# Ribosome binding protein 1 (RRBP1), Felis catus

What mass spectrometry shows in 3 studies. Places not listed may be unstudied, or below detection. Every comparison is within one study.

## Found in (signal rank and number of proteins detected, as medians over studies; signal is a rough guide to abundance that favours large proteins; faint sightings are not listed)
  renal cortex — no. 170 of 2600 (1 study)
  renal medulla — no. 250 of 2400 (1 study)
  skeletal muscle — no. 760 of 2100 (1 study)
  connective tissue — no. 980 of 1800 (1 study)
  oocytes — no. 1500 of 3200 (1 study)